# VCP – Vitellogenic carboxypeptidase in Aedes aegypti [P42660]

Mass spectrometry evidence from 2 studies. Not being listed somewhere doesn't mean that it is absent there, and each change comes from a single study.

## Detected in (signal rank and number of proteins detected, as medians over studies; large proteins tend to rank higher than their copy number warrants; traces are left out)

embryo (Aedes aegypti with Wolbachia pipientis); no. 6 of 1000 (1 study)

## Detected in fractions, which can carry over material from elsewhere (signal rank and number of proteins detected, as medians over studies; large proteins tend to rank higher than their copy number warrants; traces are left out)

ovarian follicle, eggshell; no. 22 of 220 (1 study)

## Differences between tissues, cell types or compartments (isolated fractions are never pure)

early embryo vs testis — Aedes aegypti — quantified only in embryo (n=3)